**Equus caballus STMN1 (Stathmin)**

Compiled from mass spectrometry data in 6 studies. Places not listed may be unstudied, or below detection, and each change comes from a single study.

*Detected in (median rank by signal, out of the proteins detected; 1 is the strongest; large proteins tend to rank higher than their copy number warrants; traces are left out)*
endometrium: rank 320 of 2000 (1 study)
myofibroblasts: rank 500 of 3200 (1 study)
right atrium: rank 990 of 3900 (2 studies, 320 to 1700)
left atrium: rank 1000 of 3100 (3 studies, 330 to 2000)
left ventricle: rank 1200 of 3600 (2 studies, 380 to 2000)
right ventricle: rank 2000 of 4600 (1 study)
common digital extensor tendon: rank 2600 of 3800 (1 study)
deep digital flexor tendon: rank 2700 of 3900 (1 study)
superficial digital flexor tendon: rank 2900 of 4600 (1 study)